== Phospholipid scramblase 3 (PLSCR3) in Homo sapiens (entries 1 to 150 of 301) ==

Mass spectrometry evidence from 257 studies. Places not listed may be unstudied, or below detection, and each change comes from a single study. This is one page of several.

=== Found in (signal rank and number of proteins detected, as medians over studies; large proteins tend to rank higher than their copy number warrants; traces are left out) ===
• IMR-90 cells	#1000 of 7500 (1 study)
• limbal epithelial stem cells	#880 of 4100 (1 study)
• brainstem	#1100 of 4000 (1 study)
• PEO1 cells	#1600 of 6300 (1 study)
• white matter	#1000 of 2600 (1 study)
• iPSC-derived astrocytes	#1800 of 6900 (3 studies, 1500 to 3100)
• thoracic aorta	#1800 of 6800 (1 study)
• pancreas	#1700 of 6200 (1 study)
• 3D bone model	#1300 of 3300 (1 study)
• lung microvascular endothelial cells	#1500 of 4600 (1 study)
• skin fibroblasts	#1700 of 5000 (4 studies, 1000 to 2700)
• cerebral cortex	#1900 of 6100 (2 studies, 1200 to 2600)
• dermal fibroblasts	#1900 of 5800 (6 studies, 1200 to 3400)
• hepatic stellate cells	#2000 of 6400 (1 study)
• adrenal gland	#2100 of 6300 (1 study)
• liver sinusoidal endothelial cells	#2200 of 6800 (1 study)
• NCI-H1650 cells	#1600 of 3300 (1 study)
• skeletal muscle myotubes	#1600 of 3600 (1 study)
• proximal tubular epithelial cells	#2200 of 6400 (1 study)
• blood	#1700 of 3400 (1 study)
• mesenchymal stem cells	#1600 of 3000 (2 studies, 1000 to 2200)
• endothelial colony forming cells	#2700 of 8300 (1 study)
• astrocytes	#2100 of 4800 (2 studies, 1700 to 2400)
• lung endothelial cells	#2800 of 8500 (1 study)
• bone marrow mesenchymal stem cells	#1900 of 4000 (1 study)
• astrocytes (Homo sapiens with Human immunodeficiency virus 1 with Severe acute respiratory syndrome coronavirus 2)	#2300 of 5600 (1 study)
• valve interstitial cells	#2700 of 7600 (1 study)
• CD4+ CAR-T cells	#2200 of 5100 (1 study)
• neuroepithelial stem cells	#1800 of 3200 (1 study)
• substantia nigra	#2300 of 5000 (2 studies, 2000 to 2500)
• astrocytes (Homo sapiens with Severe acute respiratory syndrome coronavirus 2)	#2400 of 5600 (1 study)
• skin	#1800 of 3200 (2 studies, 570 to 3000)
• U-87 MG cells	#1600 of 2500 (1 study)
• cardiac endothelial cells	#3000 of 8400 (1 study)
• keratinocytes	#2000 of 4000 (5 studies, 500 to 2300)
• kidney endothelial cells	#3000 of 8500 (1 study)
• brain endothelial cells	#3100 of 8500 (1 study)
• myotubes	#1700 of 2500 (1 study)
• fibroblasts	#2300 of 4700 (3 studies, 1600 to 4200)
• liver endothelial cells	#3100 of 8400 (1 study)
• amniotic fluid cells	#1800 of 2700 (1 study)
• cholangiocytes	#2900 of 7500 (1 study)
• aortic endothelial cells	#3200 of 8600 (1 study)
• WI-38 cells	#1700 of 2500 (1 study)
• bone marrow mesenchymal stromal cells	#2500 of 4800 (2 studies, 1400 to 3500)
• blood outgrowth endothelial cells	#3300 of 8300 (1 study)
• cytotrophoblast progenitor cells	#2000 of 2900 (1 study)
• placenta barrier model	#3000 of 7000 (1 study)
• exocrine pancreas	#3000 of 6700 (1 study)
• LX-2 cells	#3200 of 7300 (2 studies, 1500 to 4800)
• T cells	#2700 of 5300 (2 studies, 2200 to 3300)
• HUVEC	#3500 of 8500 (3 studies, 3200 to 5100)
• brain microvascular endothelial cells	#2700 of 5100 (4 studies, 1900 to 3300)
• monocyte-derived macrophages	#3000 of 5800 (1 study)
• HMEC-1 cells	#2300 of 3300 (1 study)
• temporal cortex	#2900 of 5300 (1 study)
• bone marrow stromal stem cells	#2400 of 3700 (1 study)
• LS180 cells	#4200 of 11000 (1 study)
• prostate cancer organoids	#3400 of 7100 (1 study)
• choroid plexus organoids	#3300 of 6300 (1 study)
• N/TERT-1 keratinocytes	#3400 of 6900 (1 study)
• HT-1080 cells	#2900 of 5000 (1 study)
• telencephalic organoids	#3200 of 5900 (1 study)
• SU.86.86 cells	#3700 of 7900 (1 study)
• ovarian tumor	#4000 of 8900 (1 study)
• CD4+ T cells	#3700 of 7700 (2 studies, 2500 to 4900)
• pancreatic islets	#3500 of 6900 (1 study)
• temporal artery	#2800 of 4200 (1 study)
• bronchial epithelial cells	#3200 of 5500 (1 study)
• pancreatic stellate cells	#2800 of 4200 (1 study)
• rectal cancer	#2700 of 4000 (1 study)
• hippocampus	#3000 of 4700 (2 studies, 2800 to 3200)
• Hs 578T cells	#3300 of 5800 (1 study)
• iPSC-derived midbrain dopaminergic neurons	#3600 of 6800 (2 studies, 3400 to 3700)
• OVCAR-3 cells	#4100 of 8700 (2 studies, 3500 to 4600)
• lentoid bodies	#4100 of 8700 (1 study)
• OV231 cells	#3800 of 7200 (1 study)
• iPSC-derived astrocytes (Homo sapiens with JC polyomavirus)	#3900 of 7600 (1 study)
• bronchial epithelial cells (Homo sapiens with Severe acute respiratory syndrome-related coronavirus)	#3300 of 5400 (1 study)
• jejunal enteroids	#3700 of 6700 (1 study)
• CD8+ CAR-T cells	#3600 of 6400 (1 study)
• U2OS cells	#3800 of 7000 (4 studies, 2400 to 5000)
• brain	#3400 of 5500 (2 studies, 2600 to 4100)
• pancreatic tumor	#4000 of 7600 (1 study)
• entorhinal cortex	#3200 of 4800 (1 study)
• melanoma cells	#3600 of 6100 (2 studies, 2700 to 4500)
• induced neurons	#4300 of 8700 (2 studies)
• prostate cancer cells	#4500 of 9600 (1 study)
• enteroids	#3700 of 6300 (1 study)
• lung tumor	#3900 of 6800 (2 studies, 3300 to 4400)
• patient-derived tumoroids	#3800 of 6600 (1 study)
• mesangial cells	#3900 of 6800 (1 study)
• OV81.2 cells	#4000 of 7200 (1 study)
• BT-549 cells	#3900 of 7000 (1 study)
• DLD-1 cells	#4400 of 8900 (3 studies, 4000 to 6400)
• skin organoid epidermis	#4000 of 7100 (1 study)
• CA1 region of hippocampus	#3500 of 5300 (1 study)
• iPSC-derived cortical neurons	#3500 of 5500 (2 studies, 2800 to 4200)
• ARPE-19 cells	#4300 of 8300 (1 study)
• BJ-5ta cells	#3800 of 6400 (1 study)
• SW480 cells	#4100 of 7500 (2 studies, 2600 to 5700)
• frontal cortex	#3600 of 5500 (2 studies, 2600 to 4500)
• brain organoids (Homo sapiens with Oropouche virus)	#3500 of 5200 (1 study)
• foreskin fibroblasts	#4100 of 7200 (1 study)
• MDA-MB-231 cells	#4400 of 8200 (4 studies, 3700 to 5500)
• cortical organoids	#3400 of 4900 (1 study)
• perirhinal cortex	#3400 of 4900 (1 study)
• differentiated neural progenitor cells	#3700 of 5900 (1 study)
• DAOY cells	#4100 of 7000 (1 study)
• cerebral organoids	#4200 of 7500 (3 studies, 4100 to 4700)
• KYSE-270 cells	#4500 of 8300 (1 study)
• skin tumor	#4000 of 6500 (1 study)
• breast tumor	#4100 of 6700 (1 study)
• liver spheroids	#3800 of 5900 (1 study)
• MCF10A cells	#4200 of 7300 (4 studies, 2600 to 5100)
• myocardium	#3900 of 6000 (1 study)
• organotypic epidermis	#4100 of 6700 (1 study)
• OECM-1 cells	#4100 of 6700 (1 study)
• MRC-5 cells	#4000 of 5900 (1 study)
• MRC-5 cells (Homo sapiens with Simian adenovirus Y25 with Severe acute respiratory syndrome coronavirus 2)	#4000 of 5900 (1 study)
• hTERT RPE-1 cells	#4600 of 7800 (2 studies, 4600 to 4700)
• synovial fibroblasts	#4100 of 6000 (1 study)
• kidney tubular epithelial cells	#5200 of 9200 (1 study)
• PC-3 cells	#5100 of 9000 (1 study)
• iPSC-derived neurons	#4700 of 7500 (2 studies, 3800 to 5600)
• kidney cortex	#4300 of 6200 (1 study)
• K029A cells	#4400 of 6300 (1 study)
• midbrain organoids	#4400 of 6300 (1 study)
• HMC3 cells	#5000 of 8100 (2 studies, 4500 to 5400)
• 1BR3-hTERT cells	#4800 of 7400 (1 study)
• A549 cells	#5200 of 8700 (4 studies, 4100 to 6600)
• articular chondrocytes	#4700 of 7200 (1 study)
• A-498 cells	#4800 of 7400 (1 study)
• MCF7 cells	#5000 of 7800 (1 study)
• prefrontal cortex	#5200 of 8500 (1 study)
• HCT116 cells	#5200 of 8300 (2 studies, 3900 to 6400)
• HT-29 cells	#5500 of 9400 (2 studies, 5100 to 5900)
• head and neck squamous cell carcinoma tumor	#5400 of 9200 (1 study)
• iPSC-derived cardiomyocytes	#5400 of 8800 (2 studies, 3300 to 7500)
• COR-L24 cells	#5400 of 8500 (1 study)
• TT cells	#5300 of 8100 (1 study)
• SH-SY5Y cells	#5800 of 9400 (3 studies, 3300 to 6100)
• embryonic stem cells	#5700 of 9300 (2 studies, 5600 to 5900)
• BT-20 cells	#5500 of 8100 (1 study)
• induced pluripotent stem cells	#6000 of 9600 (3 studies, 4100 to 6400)
• MDA-MB-468 cells	#6400 of 11000 (1 study)
• iPSC-derived macrophages	#6000 of 9100 (1 study)
• lung	#6100 of 8800 (3 studies, 2800 to 6800)
• embryoid bodies	#6400 of 9500 (1 study)
• Huh7 cells	#6600 of 9800 (3 studies, 3900 to 7400)